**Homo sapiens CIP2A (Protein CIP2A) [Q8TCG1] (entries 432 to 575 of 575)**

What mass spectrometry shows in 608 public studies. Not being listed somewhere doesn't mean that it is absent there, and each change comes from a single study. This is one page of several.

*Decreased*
* doxycycline-induced EWSR1-FLI1 knockdown vs untreated [human A673 Ewing sarcoma cells with doxycycline-inducible EWSR1-FLI1 shRNA]: 1.8× (n=3)
* cortical organoids (IDMA medium) vs undifferentiated iPSCs [10-week cortical organoids differentiated from human induced pluripotent stem cells vs human induced pluripotent stem cells (UCLiOO017-A-1 line)]: quantified only in iPSC (n=3)
* conversion into adipocyte-like cells vs non-converted fibroblasts [normal human dermal fibroblasts cultured in vitro]: quantified only in Fibroblasts (n=6)
* 14 days of differentiation (PBS) vs undifferentiated [human neural stem cells differentiated in culture for 14 days vs human neural stem cells in culture]: 2.1× (n=3)
* embryoid body differentiation vs undifferentiated stem cells [embryoid bodies differentiated from human H9 embryonic stem cells vs human H9 embryonic stem cells]: 1.3× (n=3)
* embryoid body differentiation vs undifferentiated stem cells [embryoid bodies differentiated from human HS980 embryonic stem cells vs human HS980 embryonic stem cells]: 1.8× (n=3)
* 5 µM FRB44 vs untreated [patient-derived GNS166 glioma stem cells cultured as adherent neural stem cell cultures]: 2.8× (n=4)
* 5 µM FRB56 vs untreated [patient-derived GNS166 glioma stem cells cultured as adherent neural stem cell cultures]: 2.8× (n=4)
* YRDC knockdown vs control knockdown, both in high threonine medium [human GSC456 glioblastoma stem cells]: 2× (n=4)
* gefitinib-resistant HCC827/GR vs parental HCC827 [human HCC827 lung adenocarcinoma cells]: 2.3× (n=3)
* 40 µM berberine vs DMSO control [human HCT116 colon cancer cells]: 2.2× (n=3, technical repeats)
* CB039 (24 h) vs DMSO [human HCT-116 colon cancer cells]: 2.8× (n=4)
* CB093 (24 h) vs DMSO [human HCT-116 colon cancer cells]: 1.6× (n=4)
* auxin-induced UPF1 depletion (24 h) vs DMSO [human HCT116 cells with auxin-inducible degron-tagged UPF1]: 1.8× (n=4)
* indisulam (24 h) vs DMSO [human HCT116 cells]: 2.7× (n=6)
* hypoxia (1% O2, 1 week) vs normoxia (21% O2) [human HEK293 wild-type cells]: 2× (n=3)
* cysteine-free medium vs complete medium (24 h) [human HEK293T cells]: 1.8× (n=4)
* miR-940 overexpression vs control pre-miR transfection [human HT-1080 fibrosarcoma cells]: 1.5× (n=4)
* RSL3 vs vehicle (DMSO) [human HT-1080 fibrosarcoma cells]: 1.5× (n=3)
* PHD2 and GSTP1 double knockout vs control [human HT29 colorectal cancer cells]: 2× (n=3)
* replicative senescent vs proliferative [NP-40-insoluble fraction of human IMR90 lung fibroblasts]: 2.1× (n=4)
* replicative senescent vs proliferative, both ATP-supplemented [NP-40-insoluble fraction of human IMR90 lung fibroblasts]: 2.2× (n=4)
* replicative senescent vs proliferative [NP-40-soluble fraction of human IMR90 lung fibroblasts]: 1.9× (n=4)
* replicative senescent vs proliferative [total lysate of human IMR90 lung fibroblasts]: 1.9× (n=4)
* Inflachromene (5 days) vs untreated [proliferative early-passage human IMR90 lung fibroblasts]: 8.6× (n=3)
* serum starvation (0.01% FBS, 1 day) vs complete medium [proliferative early-passage human IMR90 lung fibroblasts]: 5.4× (n=3)
* hydrogen peroxide (2 h, lysed 24 h later) vs untreated [proliferative early-passage human IMR90 lung fibroblasts]: 1.8× (n=3)
* replicative senescence vs proliferative cells [human IMR90 lung fibroblasts]: 1.6× (n=4)
* induced hepatocytes vs iPSCs, both control [induced hepatocytes differentiated from human iPSCs in culture vs human induced pluripotent stem cells]: quantified only in iPSC control (n=5)
* Ngn2-induced neurons (18 days) vs hiPSCs [human hiPSC-derived Ngn2-induced neurons vs human hiPSCs]: 5.7× (n=2)
* day 6 vs day 0 of neuronal differentiation [H9 human embryonic stem cells differentiating into induced neurons by NGN2 induction]: 1.3× (n=2)
* day 8 vs day 0 of neuronal differentiation [H9 human embryonic stem cells differentiating into induced neurons by NGN2 induction]: 2.2× (n=2)
* day 10 vs day 0 of neuronal differentiation [H9 human embryonic stem cells differentiating into induced neurons by NGN2 induction]: 2.6× (n=2)
* day 12 vs day 0 of neuronal differentiation [H9 human embryonic stem cells differentiating into induced neurons by NGN2 induction]: 2.8× (n=2)
* day 14 of neuronal induction vs undifferentiated iPSCs [human iPSC-derived cells carrying doxycycline-inducible NGN2, cultured feeder-free]: 4.2× (n=3)
* day 60 vs day 5 of maturation, wild type [human iPSC-derived cardiomyocytes]: 6.2× (n=3)
* day 60 vs day 5 of maturation, cTnC D65A mutant [human iPSC-derived cardiomyocytes]: 8.6× (n=3)
* day 17 of differentiation vs day 0 [human induced pluripotent stem cells differentiated into keratinocytes in culture]: 3.8× (n=5)
* day 7 of neuronal differentiation vs undifferentiated iPSCs [human KOLF2.1J iPSCs differentiated into neurons in culture]: 15× (n=5)
* day 10 of neuronal differentiation vs undifferentiated iPSCs [human KOLF2.1J iPSCs differentiated into neurons in culture]: 26× (n=5)
* day 14 of neuronal differentiation vs undifferentiated iPSCs [human KOLF2.1J iPSCs differentiated into neurons in culture]: 13× (n=5)
* day 21 of neuronal differentiation vs undifferentiated iPSCs [human KOLF2.1J iPSCs differentiated into neurons in culture]: quantified only in day 0 (n=5)
* day 5 vs day 0 of doxycycline-induced NGN3 differentiation [human NGN3-inducible iPSC-derived neurons (NGN3m line) differentiated in culture]: 2.2× (n=3)
* day 5 vs day 3 of doxycycline-induced NGN3 differentiation [human NGN3-inducible iPSC-derived neurons (NGN3m line) differentiated in culture]: 2.3× (n=3)
* day 4 of differentiation vs day 0 iPSCs [human Ff-I01 iPSCs differentiated into hepatocyte-like cells in 2D culture]: 1.8× (n=2)
* day 7 of differentiation vs day 0 iPSCs [human Ff-I01 iPSCs differentiated into hepatocyte-like cells in 2D culture]: 3× (n=3)
* day 9 of differentiation vs day 0 iPSCs [human Ff-I01 iPSCs differentiated into hepatocyte-like cells in 2D culture]: 2.3× (n=3)
* day 11 of differentiation vs day 0 iPSCs [human Ff-I01 iPSCs differentiated into hepatocyte-like cells in 2D culture]: 2.7× (n=3); this study has 3 more such comparisons
* C646 (20 µM) vs DMSO [human Jurkat T cells]: quantified only in DMSO (n=3)
* pitavastatin (24 h) vs DMSO, in BRAF-inhibitor resistant cells [human K029A melanoma cells]: 1.4× (n=3)
* differentiation day 1 (24 h) vs proliferating myoblasts (day -1) [immortalized human KM155C25 skeletal muscle satellite cells]: 1.7× (n=3)
* differentiation day 2 (48 h) vs proliferating myoblasts (day -1) [immortalized human KM155C25 skeletal muscle satellite cells]: 2.4× (n=3)
* differentiation day 3 (72 h) vs proliferating myoblasts (day -1) [immortalized human KM155C25 skeletal muscle satellite cells]: 2.9× (n=3)
* differentiation day 4 (96 h) vs proliferating myoblasts (day -1) [immortalized human KM155C25 skeletal muscle satellite cells]: 3× (n=3)
* 10 nM R1881 vs ethanol vehicle [human LNCaP cells grown in charcoal-stripped serum medium]: 2.3× (n=3)
* compound T (48 h) vs DMSO [human LNCaP cells]: 1.7× (n=3)
* day 15 of differentiation vs day 0, wild type [human LUHMES cells differentiated towards neurons in culture]: 6× (n=3)
* tamoxifen-resistant (TAMR) vs parental, both serum-starved and unstimulated [human MCF7 breast cancer cells]: 1.7× (n=3)
* palbociclib (7 days) vs DMSO, in serum-containing medium [human MDA-MB-231 breast cancer cells]: 2.5× (n=2)
* palbociclib (7 days) vs DMSO, serum-free medium for the last 24 h [human MDA-MB-231 breast cancer cells]: 2× (n=3)
* palbociclib (7 days) vs DMSO [serum-free culture medium of human MDA-MB-231 breast cancer cells]: 2.2× (n=3)
* radioresistant vs parental (radiosensitive) [human MDA-MB-231 triple-negative breast cancer cells]: 1.6× (n=3)
* doxycycline-induced CTTN knockdown vs uninduced [Mel-167 circulating melanoma tumor cell line with doxycycline-inducible CTTN shRNA]: 2.2× (n=3)
* palbociclib (24 h) vs DMSO [human MM.1S multiple myeloma cells]: 1.3× (n=2)
* YKL-06-102 (24 h) vs DMSO [human MM.1S multiple myeloma cells]: 1.3× (n=2)
* E14 (1 µM, 18 h) vs DMSO [human MM.1S multiple myeloma cells]: 1.6× (n=4)
* crenolanib plus HPI-1 combination vs DMSO control [human MOLM-14 acute myeloid leukemia cells]: 1.5× (n=3)
* 100 nM crenolanib vs DMSO control [extracellular vesicles secreted by human MOLM-14 acute myeloid leukemia cells]: 2.1× (n=3)
* 10 nM crenolanib plus 50 nM HPI-1 vs DMSO control [extracellular vesicles secreted by human MOLM-14 acute myeloid leukemia cells]: 1.6× (n=3)
* ALKAL2 with lorlatinib vs ALKAL2 alone, 24 h [human NB1 neuroblastoma cells]: 1.8× (n=2)
* doxycycline-induced CDS2 knockout vs DMSO vehicle [human OMM2.5 uveal melanoma cells expressing Cas9 with a doxycycline-inducible CDS2 sgRNA]: 2.3× (n=3)
* RMC-7977 (24 h) vs DMSO [human PANC-1 pancreatic cancer cells]: 1.6× (n=3)
* RMC-7977 (168 h) vs DMSO [human PANC-1 pancreatic cancer cells]: 2.1× (n=3)
* sotorasib (5 days) vs DMSO [human pancreatic ductal adenocarcinoma cells]: 1.5× (n=3)
* 5 uM brequinar (24 h) vs DMSO [human PaTu-8902 pancreatic cancer cells]: 1.5× (n=3)
* 500 nM brequinar (7 days) vs DMSO [human PaTu-8902 pancreatic cancer cells]: 1.8× (n=3)
* 5 uM brequinar (7 days) vs DMSO [human PaTu-8902 pancreatic cancer cells]: 1.7× (n=3)
* compound T (48 h) vs DMSO [human PC3 cells]: 1.7× (n=3)
* cisplatin-induced drug-resistant cells vs parental [single human PC3 prostate cancer cells]: 1.5× (n=72)
* β-boswellic acid (50 µM, 48 h) vs untreated [human PC-3 prostate cancer cells]: 2.1× (n=3)
* doxycycline-induced EWSR1-FLI1 knockdown vs untreated [human RD-ES Ewing sarcoma cells with doxycycline-inducible EWSR1-FLI1 shRNA]: 1.5× (n=3)
* day 3 vs day 0 of neuronal induction, 2D culture [human ReNcell neural stem cells differentiated into neurons]: 2.6× (n=2)
* day 8 vs day 0 of neuronal induction, 2D culture [human ReNcell neural stem cells differentiated into neurons]: 3.3× (n=2)
* day 18 vs day 0 of neuronal induction, 2D culture [human ReNcell neural stem cells differentiated into neurons]: 2.2× (n=2)
* differentiated vs undifferentiated, wild type [human SH-SY5Y neuroblastoma cells]: 2.3× (n=3)
* FT671 vs DMSO, undifferentiated [human SH-SY5Y neuroblastoma cells]: 1.7× (n=3)
* retinoic acid in 10% FBS for 6 days vs undifferentiated [human SH-SY5Y neuroblastoma cells]: 1.9× (n=3)
* retinoic acid then retinoic acid plus TPA in 10% FBS for 6 days vs undifferentiated [human SH-SY5Y neuroblastoma cells]: 1.7× (n=3)
* retinoic acid then retinoic acid plus TPA in 3% FBS for 6 days vs undifferentiated [human SH-SY5Y neuroblastoma cells]: 1.8× (n=3)
* differentiation for 10 days vs undifferentiated, wild type [human SH-SY5Y neuroblastoma cells]: 4.7× (n=3)
* FB23-2 (8 µM, 24 h) vs DMSO [patient-derived SU-DIPGXIII diffuse midline glioma cells]: quantified only in DMSO control (n=3)
* hypoxia vs normoxia, both at pH 6.4 [human SW1222 colorectal cancer cells]: 1.6× (n=3)
* acidic pH 6.4 vs pH 7.4, both in hypoxia [human SW1222 colorectal cancer cells]: 1.6× (n=3)
* SW620 vs SW480 cells [human SW620 colorectal adenocarcinoma cells vs human SW480 colorectal adenocarcinoma cells]: 1.4× (n=3)
* day 60 vs day 40 [intact dorsal forebrain-enriched telencephalic organoids grown from human H9 embryonic stem cells]: 1.5× (n=3)
* day 90 vs day 60 [intact dorsal forebrain-enriched telencephalic organoids grown from human H9 embryonic stem cells]: 1.3× (n=3)
* Nutlin-3a (24 h) vs DMSO, in parental cells [human U2OS osteosarcoma cells]: 1.6× (n=10)
* Nutlin-3a (24 h) vs DMSO, in RFX7 knock-out cells [human U2OS osteosarcoma cells]: 1.7× (n=10)
* EL133 vs DMSO [human U2OS cells]: 1.5× (n=4)
* TBXT-inhibiting DARPin D4 vs control DARPin E3_5, both with non-targeting sgRNA [human UM-Chor1 chordoma cells expressing Cas9]: quantified only in control (n=3)
* TBXT-inhibiting DARPin D4 vs control DARPin E3_5, both with IGFBP3 knockout [human UM-Chor1 chordoma cells expressing Cas9]: quantified only in IGFBP3 KO (n=3)
* 1 nM R1881 for 28 h vs DMSO [human VCaP prostate cancer cells after 2 days in hormone-deprived medium]: 1.6× (n=3)
* 100 mM ethanol for 48 h vs untreated [human VL-17A cells (HepG2 derivative overexpressing alcohol dehydrogenase and CYP2E1)]: 1.6× (n=5)
* aging vs control [human WI-38 fibroblast cells]: 7.8×

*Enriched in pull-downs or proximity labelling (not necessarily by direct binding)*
* FLAG-SPSB1 pull-down vs empty vector pull-down [anti-FLAG pull-downs from human 293FT cells]: quantified only in SPSB1 bait (n=4)
* wild-type Sec61b pull-down vs control pull-down [Sec61b pull-downs from human HEK293 cells]: 11× (n=2)
* wild-type Sec61b pull-down with ER stress-inducing drug vs control pull-down [Sec61b pull-downs from human HEK293 cells]: 11× (n=2)
* BirA*-FLAG-HDLBP induced (doxycycline) vs uninduced, both with biotin [streptavidin pull-downs of biotinylated proteins from human HEK293 Flp-In T-REx cells carrying BirA*-FLAG-HDLBP]: quantified only in HDLBP BioID (n=2)
* P44L HA-N-MYC pull-down vs control pull-down [anti-HA pull-downs from human HEK293 cells]: quantified only in P44L N-MYC (n=2)
* TurboID-SCAPER pull-down vs untagged cells, both with combretastatin A4 [streptavidin pull-downs of biotinylated proteins from human Flp-In T-REx HEK293 cells]: 2.4× (n=2)
* BirA*Flag-tLT330 pull-down vs BirA*Flag alone [streptavidin pull-downs from human HEK293 cells]: 4.4× (n=3)
* APEX2-ULK1 vs APEX2 alone, both with non-targeting siRNA [APEX2 proximity-labelling streptavidin pull-downs from human HEK293 Flp-In T-REx cells]: 4.4× (n=3)
* HA-miniTurboID-DPP9 S730A pull-down vs cells without bait, both with thapsigargin [streptavidin pull-downs of biotinylated proteins from human HEK293 DPP9 knockout Flp-In T-REx cells]: quantified only in mTB-DPP9 S730A bait (n=2)
* BirA*-LSD1 pull-down vs BirA*-NLS [streptavidin pull-downs from human HEK293T cells transiently expressing BirA* fusion proteins]: 11× (n=3)
* HDAC1-BirA* pull-down vs BirA*-NLS [streptavidin pull-downs from human HEK293T cells transiently expressing BirA* fusion proteins]: 15× (n=3)
* BirA*-CoREST1 pull-down vs BirA*-NLS [streptavidin pull-downs from human HEK293T cells transiently expressing BirA* fusion proteins]: 7.2× (n=3)
* BirA*-PHF21A pull-down vs BirA*-NLS [streptavidin pull-downs from human HEK293T cells transiently expressing BirA* fusion proteins]: 22× (n=3)
* ARL6IP1-FAM134B heterodimer (V1-ARL6IP1/V2-FAM134B) pull-down vs Venus control [GFP-Trap pull-downs from human HEK293T cells transiently expressing split-Venus constructs]: 2.4× (n=3)
* FAM134C homodimer pull-down vs Venus fragments alone [anti-GFP pull-downs from human HEK293T cells transiently expressing split-Venus fragments]: quantified only in FAM134C homodimer (n=3)
* FAM134B BiCAP pull-down vs control vector pull-down [anti-GFP BiCAP pull-downs from human HEK293T cells co-expressing V1 and V2 constructs]: 3× (n=3)
* FAM134B BiCAP pull-down vs control vector pull-down, both with Torin 1 [anti-GFP BiCAP pull-downs from human HEK293T cells co-expressing V1 and V2 constructs]: 3.1× (n=3)
* PSMC2-BirA* pull-down vs BirA* alone [streptavidin pull-downs from human HEK293T (Flp-In T-REx 293) cells with tetracycline-induced expression of the biotin ligase BirA*, grown with biotin]: 4.2× (n=4)
* TRMT112-BirA* pull-down vs eGFP-BirA* [BioID streptavidin pull-downs from human HEK293T cells]: 2.4× (n=5)
* TurboID::SQSTM1 pull-down vs TurboID alone [streptavidin pull-downs of biotinylated proteins from human HEK-293T cells transduced with lentiviral constructs]: 17× (n=4)
* BioID2-LRRK2 pull-down vs BioID2 tag alone [BioID2 streptavidin pull-downs from human HEK293T cells]: 13× (n=9)
* EV RNA-tagged pull-down vs control, 1 h co-incubation [RNA-binding protein pull-downs from human Jurkat T cells co-incubated with EVs from RBE cells]: 2.3× (n=3)
* UltraID-MALT1 wild type vs UltraID-P2A-MALT1 control [streptavidin pull-downs of biotin-labelled proteins from MALT1-knockout Jurkat cells reconstituted with UltraID constructs]: quantified only in UltraID-MALT1 wt (n=3)
* BirA-TAZ pull-down vs BirA empty [streptavidin BioID pull-downs from human LX-2 hepatic stellate cells]: 2.6× (n=3)
* Flag-UBL3 pull-down vs Flag empty vector [anti-FLAG pull-downs from human MDA-MB-231 cells]: 19× (n=3)
* Flag-UBL3 pull-down vs Flag-UBL3 C113/114A mutant pull-down [anti-FLAG pull-downs from human MDA-MB-231 cells]: 14× (n=3)
* StcE E447D pull-down vs unenriched lysate [StcE E447D mucin pull-downs from human SK-BR-3 breast cancer cell lysate vs human SK-BR-3 breast cancer cell lysate]: 11× (n=3)
* NS2A BioID vs negative control [BioID proximity-labelled proteins from human T-REx HEK293 cells]: 3.8× (n=3)
* APEX2-ULK1 wild type vs APEX2 alone, both tethered to mitochondria [APEX2 proximity-labelling streptavidin pull-downs from human U2OS Flp-In T-REx cells expressing mitochondria-anchored FRB-FIS1]: 4.1× (n=3)

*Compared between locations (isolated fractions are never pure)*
* fibroblasts vs iPSCs [Homo sapiens]: 1.3× lower (n=3)
* foreskin fibroblasts vs H9 embryonic stem cells [Homo sapiens]: 1.5× lower (n=3)
* foreskin fibroblasts vs HS980 embryonic stem cells [Homo sapiens]: 1.4× lower (n=3)
* nuclear vs cytoplasmic fraction, mock-infected [Homo sapiens foreskin fibroblasts]: 7× higher (n=3)
* immortalized HCMEC/D3 cells vs primary HBMVEC [Homo sapiens]: 1.5× higher (n=3)
* microsomes vs cell lysate [human HEK293T cells expressing cleavable epitope-tagged REEP5]: 1.9× lower (n=3)
* HepG2 cells vs PH5CH hepatocytes [Homo sapiens]: 2.6× lower (n=3)
* HLE cells vs PH5CH hepatocytes [Homo sapiens]: 1.6× lower (n=3)
* KURAMOCHI vs NIHOVCAR3 cells [Homo sapiens]: 2.8× lower (n=6)
* nucleus vs whole cell input [human neural stem cells]: 4.3× lower (n=4)
* nucleus vs cytosol [human neural stem cells]: 5× lower (n=4)